Small ribosomal subunit protein uS4 (RPS9) in Sus scrofa

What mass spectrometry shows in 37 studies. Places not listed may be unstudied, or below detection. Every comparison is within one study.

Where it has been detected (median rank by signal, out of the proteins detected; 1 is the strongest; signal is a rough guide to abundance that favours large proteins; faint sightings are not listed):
pancreatic ductal organoids — no. 85 of 8300 (1 study)
pituitary gland — no. 110 of 6400 (1 study)
cecum — no. 87 of 3500 (1 study)
oocytes — no. 73 of 1700 (1 study)
pancreas — no. 140 of 6500 (2 studies, 21 to 260)
duodenum — no. 130 of 3500 (1 study)
lung — no. 200 of 6100 (1 study)
stomach pylorus — no. 140 of 3000 (1 study)
distal colon — no. 170 of 3200 (1 study)
ileum — no. 170 of 3300 (1 study)
proximal colon — no. 180 of 3500 (1 study)
articular cartilage — no. 82 of 520 (1 study)
jejunum — no. 220 of 3500 (1 study)
left ventricle — no. 340 of 5000 (1 study)
small intestine submucosa — no. 180 of 1300 (1 study)
lung — no. 280 of 2800 (2 studies, 150 to 410)
left atrium — no. 390 of 5200 (1 study)
IPEC-J2 cells (Sus scrofa with Salmonella enterica) — no. 240 of 2100 (1 study)
right atrium — no. 400 of 5200 (1 study)
right ventricle — no. 400 of 5000 (1 study)
liver — no. 410 of 3700 (2 studies, 260 to 550)
peripheral blood mononuclear cells — no. 380 of 2800 (1 study)
kidney — no. 450 of 3300 (1 study)
jejunum (Sus scrofa domesticus with Porcine epidemic diarrhea virus) — no. 290 of 1300 (1 study)
IPEC-J2 cells — no. 380 of 2000 (1 study)
granulosa cells — no. 520 of 3700 (2 studies, 390 to 660)
caudate nucleus — no. 620 of 5100 (1 study)
jejunum — no. 320 of 1300 (1 study)
heart — no. 440 of 2400 (1 study)
breast — no. 430 of 2200 (1 study)
skeletal muscle — no. 510 of 3000 (1 study)
anterior pituitary cells — no. 890 of 6400 (1 study)
heart left ventricle — no. 670 of 3500 (1 study)
longissimus dorsi muscle — no. 810 of 5100 (1 study)
stomach fundus — no. 570 of 2400 (1 study)
bladder urothelium — no. 280 of 490 (1 study)
airway leukocytes — no. 640 of 2400 (1 study)
cerebral cortex — no. 960 of 4600 (1 study)
artery — no. 700 of 2100 (1 study)
vocal fold — no. 670 of 1600 (1 study)
lung upper lobe — no. 950 of 2900 (1 study)
endometrium — no. 1300 of 5100 (1 study)
lung lower lobe — no. 1100 of 3200 (1 study)
fermented sausage (Sus scrofa with Lactococcus lactis) — no. 1000 of 1900 (1 study)

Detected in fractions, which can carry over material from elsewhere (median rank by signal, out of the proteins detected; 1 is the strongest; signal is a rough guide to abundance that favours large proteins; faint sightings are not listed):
liver, microsomes — no. 77 of 1800 (1 study)
small intestine, decellularized extracellular matrix — no. 91 of 730 (1 study)
small intestine, extracellular matrix — no. 150 of 700 (1 study)
breast, decellularized extracellular matrix — no. 310 of 1300 (1 study)
liver, microsomes — no. 450 of 1600 (1 study)
gastric parietal cells, tubulovesicles — no. 600 of 2400 (1 study)
artery, decellularized extracellular matrix — no. 670 of 2400 (1 study)

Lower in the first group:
240 days vs 60 days of age [backfat of Ningxiang barrow pigs]: 1.3x (n=3)